== Pseudomonas putida KT2440 isoprenol strain with CRISPRi repression of PP_0368, PP_0528, PP_0751 and PP_0815 versus control strain ==

CRISPR interference uses a nuclease-dead CRISPR protein guided by short RNAs to block transcription of chosen genes without cutting DNA. In this isoprenol-producing Pseudomonas putida KT2440 strain, one guide array represses four genes at once (PP_0368, PP_0528, PP_0751 and PP_0815); these were picked by heuristics, metabolic modelling and machine-learning recommendations to improve isoprenol titer. Whole-cell proteomes were compared with those of the control strain.

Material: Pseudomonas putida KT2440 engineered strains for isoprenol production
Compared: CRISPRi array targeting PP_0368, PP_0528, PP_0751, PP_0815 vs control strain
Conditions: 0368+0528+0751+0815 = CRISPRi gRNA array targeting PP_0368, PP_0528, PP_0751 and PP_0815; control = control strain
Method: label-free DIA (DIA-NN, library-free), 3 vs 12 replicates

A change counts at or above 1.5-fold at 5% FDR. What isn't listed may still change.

Of 1551 proteins compared, 12 were higher and 19 lower in “0368+0528+0751+0815” than in “control”.

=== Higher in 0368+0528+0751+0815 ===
{"gene_name": "PP_2791", "name": "Aminoglycoside phosphotransferase", "fold": "9.9×", "same_direction_in": "3/3"}
{"gene_name": "PP_4906", "name": "HDOD domain-containing protein", "fold": "4.8×", "same_direction_in": "3/3"}
{"gene_name": "PP_0544", "name": "Arginine/agmatine antiporter", "fold": "4.5×", "same_direction_in": "3/3"}
{"gene_name": "PP_0287", "name": "AsmA domain-containing protein", "fold": "4.2×", "same_direction_in": "3/3"}
{"gene_name": "PP_4552", "name": "MaoC-like domain-containing protein", "fold": "4.2×", "same_direction_in": "3/3"}
{"gene_name": "fadB", "name": "Fatty acid oxidation complex subunit alpha", "fold": "3.3×", "same_direction_in": "3/3"}
{"gene_name": "msbA", "name": "ATP-dependent lipid A-core flippase", "fold": "2.4×", "same_direction_in": "3/3"}
{"gene_name": "fklB-II", "name": "Peptidyl-prolyl cis-trans isomerase", "fold": "2.2×", "same_direction_in": "3/3"}
{"gene_name": "fadA", "name": "3-ketoacyl-CoA thiolase", "fold": "2.1×", "same_direction_in": "3/3"}
{"gene_name": "gltD", "name": "Glutamate synthase (NADPH) beta subunit", "fold": "1.7×", "same_direction_in": "3/3"}
{"gene_name": "PP_4203", "name": "Electron transfer flavoprotein-ubiquinone oxidoreductase", "fold": "1.6×", "same_direction_in": "3/3"}
{"gene_name": "PP_0913", "name": "Imelysin-like domain-containing protein", "fold": "1.6×", "same_direction_in": "3/3"}

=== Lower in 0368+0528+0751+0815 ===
{"symbol": "PP_0368", "description": "Acyl-CoA dehydrogenase", "fold": "11×", "same_direction_in": "3/3"}
{"symbol": "PP_3087", "description": "UvrABC system protein A", "fold": "9×", "same_direction_in": "2/2"}
{"symbol": "PP_2663", "description": "GfdT protein", "fold": "3.4×", "same_direction_in": "3/3"}
{"symbol": "hisI", "description": "Phosphoribosyl-AMP cyclohydrolase", "fold": "2.9×", "same_direction_in": "3/3"}
{"symbol": "ccmG", "description": "Holocytochrome c synthetase subunit", "fold": "2.5×", "same_direction_in": "3/3"}
{"symbol": "kgtP", "description": "Alpha-ketoglutarate permease", "fold": "2.5×", "same_direction_in": "3/3"}
{"symbol": "sucC", "description": "Succinate--CoA ligase [ADP-forming] subunit beta", "fold": "2.1×", "same_direction_in": "3/3"}
{"symbol": "sucD", "description": "Succinate--CoA ligase", "fold": "2.1×", "same_direction_in": "3/3"}
{"symbol": "rpsR", "description": "Small ribosomal subunit protein bS18", "fold": "2×", "same_direction_in": "3/3"}
{"symbol": "pqqC", "description": "Pyrroloquinoline-quinone synthase", "fold": "1.9×", "same_direction_in": "3/3"}
{"symbol": "aldB-II", "description": "Aldehyde dehydrogenase", "fold": "1.8×", "same_direction_in": "3/3"}
{"symbol": "PP_2907", "description": "DNA-binding response regulator", "fold": "1.7×", "same_direction_in": "3/3"}
{"symbol": "PP_2662", "description": "Porin domain-containing protein", "fold": "1.7×", "same_direction_in": "3/3"}
{"symbol": "aceA", "description": "Isocitrate lyase", "fold": "1.6×", "same_direction_in": "3/3"}
{"symbol": "mmsB", "description": "3-hydroxyisobutyrate dehydrogenase", "fold": "1.6×", "same_direction_in": "3/3"}
{"symbol": "rpsU", "description": "Small ribosomal subunit protein bS21", "fold": "1.6×", "same_direction_in": "3/3"}
{"symbol": "ptxS", "description": "HTH-type transcriptional regulator PtxS", "fold": "1.6×", "same_direction_in": "3/3"}
{"symbol": "mmsA-II", "description": "methylmalonate-semialdehyde dehydrogenase (CoA acylating)", "fold": "1.6×", "same_direction_in": "3/3"}
{"symbol": "bfr-I", "description": "Bacterioferritin", "fold": "1.5×", "same_direction_in": "3/3"}

The acyl-CoA dehydrogenase PP_0368, one of the targets, is the most strongly reduced protein, which confirms that the repression worked. The beta-oxidation enzymes FadB and FadA rise, while succinyl-CoA ligase (SucC, SucD) and isocitrate lyase fall, pointing to a shift in central carbon and fatty acid metabolism. The other three targets are not detected among the changed proteins, and some changes may come from indirect or polar effects of repression.